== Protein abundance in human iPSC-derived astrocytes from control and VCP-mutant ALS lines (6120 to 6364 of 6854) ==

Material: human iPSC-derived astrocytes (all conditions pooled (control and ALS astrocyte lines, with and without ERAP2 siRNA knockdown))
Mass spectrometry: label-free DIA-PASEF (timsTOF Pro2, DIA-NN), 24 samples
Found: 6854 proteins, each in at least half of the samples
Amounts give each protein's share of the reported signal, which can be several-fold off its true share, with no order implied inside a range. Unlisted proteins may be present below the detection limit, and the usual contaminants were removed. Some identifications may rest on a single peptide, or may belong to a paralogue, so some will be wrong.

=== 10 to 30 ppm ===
ATP-binding cassette sub-family A member 2 (ABCA2) [Q9BZC7]
Monoacylglycerol lipase ABHD6 (ABHD6) [Q9BV23]
Actin, cytoplasmic 2 (ACTG1) [P63261]
AKT-interacting protein (AKTIP) [Q9H8T0]
UDP-N-acetylglucosamine transferase subunit ALG13 (ALG13) [Q9NP73]
Anaphase-promoting complex subunit 2 (ANAPC2) [Q9UJX6]
AP-5 complex subunit beta-1 (AP5B1) [Q2VPB7]
AP-5 complex subunit sigma-1 (AP5S1) [Q9NUS5]
Aquaporin-4 (AQP4) [P55087]
Rho GTPase-activating protein 42 (ARHGAP42) [A6NI28]
AT-rich interactive domain-containing protein 2 (ARID2) [Q68CP9]
ARL14 effector protein (ARL14EP) [Q8N8R7]
ADP-ribosylation factor-like protein 6 (ARL6) [Q9H0F7]
Arylsulfatase K (ARSK) [Q6UWY0]
Autophagy-related protein 2 homolog B (ATG2B) [Q96BY7]
ATP synthase mitochondrial F1 complex assembly factor 2 (ATPAF2) [Q8N5M1]
Protein BANP (BANP) [Q8N9N5]
Protein bicaudal C homolog 1 (BICC1) [Q9H694]
BCL2/adenovirus E1B 19 kDa protein-interacting protein 2 (BNIP2) [Q12982]
Bcl-2-related ovarian killer protein (BOK) [Q9UMX3]
Bromodomain-containing protein 1 (BRD1) [O95696]
Protein BRICK1 (BRK1) [Q8WUW1]
Complement C1q tumor necrosis factor-related protein 6 (C1QTNF6) [Q9BXI9]
Voltage-dependent L-type calcium channel subunit beta-2 (CACNB2) [Q08289]
Voltage-dependent L-type calcium channel subunit beta-3 (CACNB3) [P54284]
Calcium/calmodulin-dependent protein kinase type IV (CAMK4) [Q16566]
Coiled-coil domain-containing protein 97 (CCDC97) [Q96F63]
Endosialin (CD248) [Q9HCU0]
Serine/threonine-protein kinase Chk1 (CHEK1) [O14757]
Calcium and integrin-binding protein 1 (CIB1) [Q99828]
Protein CIP2A (CIP2A) [Q8TCG1]
Cyclin-dependent kinases regulatory subunit 2 (CKS2) [P33552]
Dual specificity protein kinase CLK3 (CLK3) [P49761]
Metal transporter CNNM4 (CNNM4) [Q6P4Q7]
CCR4-NOT transcription complex subunit 4 (CNOT4) [O95628]
Ciliary neurotrophic factor receptor subunit alpha (CNTFR) [P26992]
Collagen alpha-1(VII) chain (COL7A1) [Q02388]
Coatomer subunit zeta-2 (COPZ2) [Q9P299]
Cytochrome c oxidase subunit 7B, mitochondrial (COX7B) [P24311]
Carboxypeptidase E (CPE) [P16870]
Cytoplasmic polyadenylation element-binding protein 2 (CPEB2) [Q7Z5Q1]
Ceramide-1-phosphate transfer protein (CPTP) [Q5TA50]
Protein disulfide isomerase CRELD2 (CRELD2) [Q6UXH1]
Cytokine receptor-like factor 3 (CRLF3) [Q8IUI8]
Casein kinase I isoform gamma-1 (CSNK1G1) [Q9HCP0]
Transcriptional repressor CTCF (CTCF) [P49711]
CYFIP-related Rac1 interactor A (CYRIA) [Q9H0Q0]
DALR anticodon-binding domain-containing protein 3 (DALRD3) [Q5D0E6]
DAZ-associated protein 2 (DAZAP2) [Q15038]
Desumoylating isopeptidase 1 (DESI1) [Q6ICB0]
Integral membrane protein DGCR2/IDD (DGCR2) [P98153]
Putative pre-mRNA-splicing factor ATP-dependent RNA helicase DHX32 (DHX32) [Q7L7V1]
Probable ATP-dependent RNA helicase DHX35 (DHX35) [Q9H5Z1]
Divergent protein kinase domain 1B (DIPK1B) [Q5VUD6]
Protein dispatched homolog 2 (DISP2) [A7MBM2]
Dematin (DMTN) [Q08495]
DmX-like protein 2 (DMXL2) [Q8TDJ6]
DnaJ homolog subfamily B member 5 (DNAJB5) [O75953]
DNL-type zinc finger protein (DNLZ) [Q5SXM8]
2-(3-amino-3-carboxypropyl)histidine synthase subunit 2 (DPH2) [Q9BQC3]
Cytoplasmic dynein 2 intermediate chain 2 (DYNC2I2) [Q96EX3]
E3 ubiquitin-protein ligase DZIP3 (DZIP3) [Q86Y13]
Egl nine homolog 1 (EGLN1) [Q9GZT9]
Histone-lysine N-methyltransferase EHMT1 (EHMT1) [Q9H9B1]
Elongin-A (ELOA) [Q14241]
Elongator complex protein 6 (ELP6) [Q0PNE2]
BRCA2-interacting transcriptional repressor EMSY (EMSY) [Q7Z589]
General transcription and DNA repair factor IIH helicase/translocase subunit XPB (ERCC3) [P19447]
Protein eva-1 homolog A (EVA1A) [Q9H8M9]
F-box/LRR-repeat protein 20 (FBXL20) [Q96IG2]
F-box/LRR-repeat protein 6 (FBXL6) [Q8N531]
F-box only protein 38 (FBXO38) [Q6PIJ6]
F-box/WD repeat-containing protein 5 (FBXW5) [Q969U6]
IgG receptor FcRn large subunit p51 (FCGRT) [P55899]
Fibroblast growth factor receptor 1 (FGFR1) [P11362]
Secreted frizzled-related protein 3 (FRZB) [Q92765]
FSD1-like protein (FSD1L) [Q9BXM9]
Gamma-aminobutyric acid receptor-associated protein-like 1 (GABARAPL1) [Q9H0R8]
Growth/differentiation factor 6 (GDF6) [Q6KF10]
GDP-D-glucose phosphorylase 1 (GDPGP1) [Q6ZNW5]
GH3 domain-containing protein (GHDC) [Q8N2G8]
GEM-interacting protein (GMIP) [Q9P107]
G-protein coupled receptor-associated sorting protein 2 (GPRASP2) [Q96D09]
Glutamate receptor 1 (GRIA1) [P42261]
Glutamate receptor ionotropic, kainate 2 (GRIK2) [Q13002]
Putative GTP-binding protein 6 (GTPBP6) [O43824]
Headcase protein homolog (HECA) [Q9UBI9]
E3 ubiquitin-protein ligase HECW2 (HECW2) [Q9P2P5]
Probable helicase with zinc finger domain (HELZ) [P42694]
Homocysteine-responsive endoplasmic reticulum-resident ubiquitin-like domain member 2 protein (HERPUD2) [Q9BSE4]
High mobility group protein HMG-I/HMG-Y (HMGA1) [P17096]
High mobility group protein HMGI-C (HMGA2) [P52926]
Homeobox protein Hox-B9 (HOXB9) [P17482]
BLOC-2 complex member HPS5 (HPS5) [Q9UPZ3]
HSPB11
Iron-sulfur cluster assembly enzyme ISCU (ISCU) [Q9H1K1]
Intersectin-2 (ITSN2) [Q9NZM3]
Kelch repeat and BTB domain-containing protein 11 (KBTBD11) [O94819]
A-type voltage-gated potassium channel KCND3 (KCND3) [Q9UK17]
Protein KHNYN (KHNYN) [O15037]
Lysosomal-associated transmembrane protein 4A (LAPTM4A) [Q15012]
LIM domain-binding protein 3 (LDB3) [O75112]
L-lactate dehydrogenase A-like 6B (LDHAL6B) [Q9BYZ2]
LIM domain-containing protein 2 (LIMD2) [Q9BT23]
Lysophospholipid acyltransferase LPCAT4 (LPCAT4) [Q643R3]
Leucine-rich repeat-containing protein 17 (LRRC17) [Q8N6Y2]
Volume-regulated anion channel subunit LRRC8D (LRRC8D) [Q7L1W4]
LysM and putative peptidoglycan-binding domain-containing protein 2 (LYSMD2) [Q8IV50]
Myc-associated zinc finger protein (MAZ) [P56270]
Mediator of RNA polymerase II transcription subunit 30 (MED30) [Q96HR3]
Major facilitator superfamily domain-containing protein 3 (MFSD3) [Q96ES6]
E3 ubiquitin-protein ligase MGRN1 (MGRN1) [O60291]
Mid1-interacting protein 1 (MID1IP1) [Q9NPA3]
Vacuolar fusion protein MON1 homolog A (MON1A) [Q86VX9]
NADH-ubiquinone oxidoreductase chain 5 (MT-ND5) [P03915]
Methionyl-tRNA formyltransferase, mitochondrial (MTFMT) [Q96DP5]
Methionine synthase reductase (MTRR) [Q9UBK8]
N-alpha-acetyltransferase 40 (NAA40) [Q86UY6]
NAD kinase (NADK) [O95544]
Nck-associated protein 5-like (NCKAP5L) [Q9HCH0]
Nucleoside diphosphate kinase 6 (NME6) [O75414]
Probable aminopeptidase NPEPL1 (NPEPL1) [Q8NDH3]
Non-structural maintenance of chromosomes element 1 homolog (NSMCE1) [Q8WV22]
Non-structural maintenance of chromosomes element 4 homolog A (NSMCE4A) [Q9NXX6]
28S rRNA (cytosine-C(5))-methyltransferase (NSUN5) [Q96P11]
Origin recognition complex subunit 2 (ORC2) [Q13416]
Origin recognition complex subunit 3 (ORC3) [Q9UBD5]
PPP2R1A-PPP2R2A-interacting phosphatase regulator 1 (PABIR1) [Q96E09]
Proton-activated chloride channel (PACC1) [Q9H813]
Platelet-activating factor acetylhydrolase 2, cytoplasmic (PAFAH2) [Q99487]
PAN2-PAN3 deadenylation complex catalytic subunit PAN2 (PAN2) [Q504Q3]
Probable proline--tRNA ligase, mitochondrial (PARS2) [Q7L3T8]
Protocadherin-19 (PCDH19) [Q8TAB3]
Protocadherin-7 (PCDH7) [O60245]
Protocadherin alpha-4 (PCDHA4) [Q9UN74]
Protocadherin beta-2 (PCDHB2) [Q9Y5E7]
Pecanex-like protein 3 (PCNX3) [Q9H6A9]
3',5'-cyclic-AMP phosphodiesterase 4D (PDE4D) [Q08499]
Peroxisomal membrane protein PEX16 (PEX16) [Q9Y5Y5]
GPI inositol-deacylase (PGAP1) [Q75T13]
Phytanoyl-CoA hydroxylase-interacting protein (PHYHIP) [Q92561]
Phosphatidylinositol 4,5-bisphosphate 3-kinase catalytic subunit alpha isoform (PIK3CA) [P42336]
Phospholipase D2 (PLD2) [O14939]
Phospholipid scramblase 4 (PLSCR4) [Q9NRQ2]
DNA-directed RNA polymerase I subunit RPA34 (POLR1G) [O15446]
DNA-directed RNA polymerase III subunit RPC3 (POLR3C) [Q9BUI4]
E3 ubiquitin-protein ligase PPP1R11 (PPP1R11) [O60927]
DNA primase large subunit (PRIM2) [P49643]
Protein arginine N-methyltransferase 9 (PRMT9) [Q6P2P2]
Proteasome assembly chaperone 4 (PSMG4) [Q5JS54]
Prostaglandin reductase 3 (PTGR3) [Q8N4Q0]
Pyridine nucleotide-disulfide oxidoreductase domain-containing protein 2 (PYROXD2) [Q8N2H3]
Ras-related protein Rab-11A (RAB11A) [P62491]
Ras-related protein Rab-7L1 (RAB29) [O14966]
Retinoic acid-induced protein 1 (RAI1) [Q7Z5J4]
Ran-binding protein 17 (RANBP17) [Q9H2T7]
Ras association domain-containing protein 8 (RASSF8) [Q8NHQ8]
Probable RNA-binding protein 19 (RBM19) [Q9Y4C8]
Proto-oncogene c-Rel (REL) [Q04864]
Transcription factor RelB (RELB) [Q01201]
Rapamycin-insensitive companion of mTOR (RICTOR) [Q6R327]
GTP-binding protein Rit1 (RIT1) [Q92963]
E3 ubiquitin-protein ligase RNF149 (RNF149) [Q8NC42]
Scavenger receptor class B member 1 (SCARB1) [Q8WTV0]
Protein-associating with the carboxyl-terminal domain of ezrin (SCYL3) [Q8IZE3]
Syndecan-3 (SDC3) [O75056]
Sentrin-specific protease 1 (SENP1) [Q9P0U3]
Selenide, water dikinase 2 (SEPHS2) [Q99611]
O-phosphoseryl-tRNA(Sec) selenium transferase (SEPSECS) [Q9HD40]
Sodium-coupled neutral amino acid transporter 3 (SLC38A3) [Q99624]
Electrogenic sodium bicarbonate cotransporter 1 (SLC4A4) [Q9Y6R1]
Sodium/calcium exchanger 1 (SLC8A1) [P32418]
Schlafen family member 5 (SLFN5) [Q08AF3]
Slit homolog 3 protein (SLIT3) [O75094]
SWI/SNF-related matrix-associated actin-dependent regulator of chromatin subfamily A-like protein 1 (SMARCAL1) [Q9NZC9]
Cyclic GMP-AMP phosphodiesterase SMPDL3A (SMPDL3A) [Q92484]
Sorting nexin-29 (SNX29) [Q8TEQ0]
Suppressor of cytokine signaling 2 (SOCS2) [O14508]
Nuclear autoantigen Sp-100 (SP100) [P23497]
Kinetochore protein Spc24 (SPC24) [Q8NBT2]
Protein sprouty homolog 4 (SPRY4) [Q9C004]
SRC kinase signaling inhibitor 1 (SRCIN1) [Q9C0H9]
Sulfiredoxin-1 (SRXN1) [Q9BYN0]
Microtubule nucleation factor SSNA1 (SSNA1) [O43805]
StAR-related lipid transfer protein 7, mitochondrial (STARD7) [Q9NQZ5]
STK19
Steryl-sulfatase (STS) [P08842]
Rho GTPase-activating protein SYDE1 (SYDE1) [Q6ZW31]
Transcription initiation factor TFIID subunit 4 (TAF4) [O00268]
Threonine--tRNA ligase 2, cytoplasmic (TARS3) [A2RTX5]
TBC1 domain family member 1 (TBC1D1) [Q86TI0]
TGF-beta receptor type-1 (TGFBR1) [P36897]
Complex I assembly factor TIMMDC1, mitochondrial (TIMMDC1) [Q9NPL8]
Transmembrane emp24 domain-containing protein 3 (TMED3) [Q9Y3Q3]
Transmembrane protein 158 (TMEM158) [Q8WZ71]
Protein kish-A (TMEM167A) [Q8TBQ9]
Transmembrane protein 223 (TMEM223) [A0PJW6]
Protein O-mannosyl-transferase TMTC4 (TMTC4) [Q5T4D3]
TraB domain-containing protein (TRABD) [Q9H4I3]
Short transient receptor potential channel 4-associated protein (TRPC4AP) [Q8TEL6]
TSC22 domain family protein 2 (TSC22D2) [O75157]
Testis-specific Y-encoded-like protein 4 (TSPYL4) [Q9UJ04]
Gamma-tubulin complex component 4 (TUBGCP4) [Q9UGJ1]
Thioredoxin-like protein 4B (TXNL4B) [Q9NX01]
Ubiquitin-conjugating enzyme E2 J1 (UBE2J1) [Q9Y385]
Ubiquitin domain-containing protein 2 (UBTD2) [Q8WUN7]
RING finger protein unkempt homolog (UNK) [Q9C0B0]
Upstream stimulatory factor 2 (USF2) [Q15853]
Ubiquitin carboxyl-terminal hydrolase 22 (USP22) [Q9UPT9]
Ubiquitin carboxyl-terminal hydrolase 28 (USP28) [Q96RU2]
Probable U3 small nucleolar RNA-associated protein 11 (UTP11) [Q9Y3A2]
Neurosecretory protein VGF (VGF) [O15240]
Endoribonuclease YbeY (YBEY) [P58557]
Palmitoyltransferase ZDHHC3 (ZDHHC3) [Q9NYG2]
Zinc finger matrin-type protein 2 (ZMAT2) [Q96NC0]
Zinc finger matrin-type protein 3 (ZMAT3) [Q9HA38]
Zinc finger MYM-type protein 2 (ZMYM2) [Q9UBW7]
Zinc finger protein 644 (ZNF644) [Q9H582]
Zinc finger protein 687 (ZNF687) [Q8N1G0]
Zinc finger protein 787 (ZNF787) [Q6DD87]
Protein zwilch homolog (ZWILCH) [Q9H900]

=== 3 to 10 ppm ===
Acyl-CoA dehydrogenase family member 10 (ACAD10) [Q6JQN1]
Amyloid-beta A4 precursor protein-binding family A member 2 (APBA2) [Q99767]
Armadillo repeat-containing protein 5 (ARMC5) [Q96C12]
OX-2 membrane glycoprotein (CD200) [P41217]
Cyclin-dependent kinase 13 (CDK13) [Q14004]
Small ribosomal subunit protein mS37 (CHCHD1) [Q96BP2]
Cytochrome P450 4V2 (CYP4V2) [Q6ZWL3]
Eukaryotic translation initiation factor 4E type 3 (EIF4E3) [Q8N5X7]
F-BAR domain only protein 2 (FCHO2) [Q0JRZ9]
Polypeptide N-acetylgalactosaminyltransferase 13 (GALNT13) [Q8IUC8]
Lysyl oxidase homolog 1 (LOXL1) [Q08397]
N(6)-adenosine-methyltransferase non-catalytic subunit METTL14 (METTL14) [Q9HCE5]
tRNA N(3)-cytidine methyltransferase METTL2B (METTL2B) [Q6P1Q9]
Nuclear transcription factor Y subunit beta (NFYB) [P25208]
NMDA receptor synaptonuclear signaling and neuronal migration factor (NSMF) [Q6X4W1]
5-cytosine rRNA methyltransferase NSUN4 (NSUN4) [Q96CB9]
Partitioning defective 3 homolog B (PARD3B) [Q8TEW8]
E3 ubiquitin-protein ligase PDZRN3 (PDZRN3) [Q9UPQ7]
PH domain leucine-rich repeat-containing protein phosphatase 1 (PHLPP1) [O60346]
Sterile alpha motif domain-containing protein 9-like (SAMD9L) [Q8IVG5]
Selenocysteine insertion sequence-binding protein 2-like (SECISBP2L) [Q93073]
Selenoprotein M (SELENOM) [Q8WWX9]
Kinetochore protein Spc25 (SPC25) [Q9HBM1]
Vacuolar protein sorting-associated protein 37A (VPS37A) [Q8NEZ2]